# Rattus norvegicus Nrm Nurim

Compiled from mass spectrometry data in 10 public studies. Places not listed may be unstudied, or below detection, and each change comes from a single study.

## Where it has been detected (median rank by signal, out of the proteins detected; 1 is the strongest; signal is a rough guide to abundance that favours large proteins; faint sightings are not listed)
- glomerulus | no. 1000 of 6200 (1 study)
- kidney tubules | no. 1600 of 5900 (1 study)
- atrial cardiomyocytes | no. 1700 of 4400 (1 study)
- prostate | no. 2300 of 3900 (1 study)
- NR8383 cells | no. 3700 of 6000 (1 study)
- heart | no. 4200 of 6500 (2 studies, 3700 to 4600)
- bone marrow mesenchymal stromal cells | no. 4500 of 7300 (1 study)
- primitive heart tube | no. 4700 of 7100 (1 study)
- kidney | no. 4900 of 7600 (2 studies, 4500 to 5200)
- heart primordium | no. 4800 of 7200 (1 study)

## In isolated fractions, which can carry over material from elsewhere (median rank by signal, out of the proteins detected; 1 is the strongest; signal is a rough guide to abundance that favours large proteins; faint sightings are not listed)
- L6 myoblasts, membranes | no. 1600 of 6200 (1 study)